Wheel running versus sedentary housing in male mouse gastrocnemius at ZT4

Male mice had access to a running wheel for 8 weeks or were housed without one. Gastrocnemius was collected at ZT4, during the light phase when mice rest, to capture lasting training adaptations.

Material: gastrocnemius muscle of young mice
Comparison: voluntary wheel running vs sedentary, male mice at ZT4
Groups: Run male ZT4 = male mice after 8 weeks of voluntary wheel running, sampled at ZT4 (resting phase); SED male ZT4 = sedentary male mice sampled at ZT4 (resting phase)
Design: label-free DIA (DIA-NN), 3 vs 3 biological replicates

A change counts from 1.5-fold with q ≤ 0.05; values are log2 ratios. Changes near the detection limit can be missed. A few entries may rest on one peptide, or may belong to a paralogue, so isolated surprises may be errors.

Of 4912 proteins compared, 18 were higher and 2 lower in “Run male ZT4” than in “SED male ZT4”.

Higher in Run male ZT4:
gene	accession	protein	log2 fold change	same direction in
Myl6b	Q8CI43	Myosin light chain 6B	+1.4	3/3
Lpl	Q3UCZ2	Lipoprotein lipase	+1.0	3/3
Gstm7	Q80W21	Glutathione S-transferase Mu 7	+1.0	3/3
Oxct1	Q9D0K2	Succinyl-CoA:3-ketoacid coenzyme A transferase 1, mitochondrial	+0.9	3/3
Ldhb	P16125	L-lactate dehydrogenase B chain	+0.9	3/3
Acss1	Q99NB1	Acetyl-coenzyme A synthetase 2-like, mitochondrial	+0.9	3/3
S100a1	Q91V77	Protein S100	+0.8	3/3
Mrpl43	Q99N89	Large ribosomal subunit protein mL43	+0.8	3/3
Cox7c	P17665	Cytochrome c oxidase subunit 7C, mitochondrial	+0.8	3/3
Aldh1l1	Q8R0Y6	Cytosolic 10-formyltetrahydrofolate dehydrogenase	+0.7	3/3
Atp5me	Q06185	ATP synthase F(0) complex subunit e, mitochondrial	+0.7	3/3
Ech1	O35459	Delta(3,5)-Delta(2,4)-dienoyl-CoA isomerase, mitochondrial	+0.7	3/3
Cd36	Q08857	Platelet glycoprotein 4	+0.7	3/3
Aldh2	P47738	Aldehyde dehydrogenase, mitochondrial	+0.7	3/3
Txn2	P97493	Thioredoxin, mitochondrial	+0.6	3/3
Mrpl12	Q9DB15	Large ribosomal subunit protein bL12m	+0.6	3/3
Ndufb11	O09111	NADH dehydrogenase [ubiquinone] 1 beta subcomplex subunit 11, mitochondrial	+0.6	3/3
Echs1	Q8BH95	Enoyl-CoA hydratase, mitochondrial	+0.6	3/3

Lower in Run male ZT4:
symbol	accession	description	log2 fold change	same direction in
Tmem233	A0A0A0MQE1	Transmembrane protein 233	-1.1	3/3
Fbp2	P70695	Fructose-1,6-bisphosphatase isozyme 2	-0.8	3/3

Proteins higher in runners are mostly tied to oxidative metabolism. They include fatty acid uptake proteins (lipoprotein lipase, Cd36), ketone body use (Oxct1), lactate dehydrogenase B and subunits of cytochrome c oxidase and ATP synthase. Fructose-1,6-bisphosphatase isozyme 2 is lower.